Title: Staphylococcus aureus Quaternary amine transport ATP-binding protein (opuCa) [A0A0H2XHM3]

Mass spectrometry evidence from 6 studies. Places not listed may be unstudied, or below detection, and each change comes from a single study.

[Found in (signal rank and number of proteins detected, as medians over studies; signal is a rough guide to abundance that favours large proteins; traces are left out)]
* cultured cells; rank 750 of 1400 (6 studies, 410 to 860)

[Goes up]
* Staphylococcus aureus USA300 JE2 transposon mutants grown overnight in Todd Hewitt broth; Stk1 (pknB) disruption vs control sdrE disruption: 2x (n=4)
* cells of Staphylococcus aureus USA300 LAC grown in TSB; 6 h vs 3 h of growth: 3x (n=4)
* cells of Staphylococcus aureus USA300 LAC grown in TSB; 16 h vs 3 h of growth: 2.9x (n=4)
* Staphylococcus aureus USA300 JE2 cultures in BHI broth; cefazolin (16 µg/mL) vs untreated: 2.8x (n=3)
* Staphylococcus aureus JE2 (MRSA) cultures grown on agar; growth in milk vs growth on bovine serum: 2.8x (n=5)

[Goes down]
* Staphylococcus aureus JE2 (MRSA) cultures grown on agar; growth on bovine serum vs growth on BHI: 1.7x (n=5)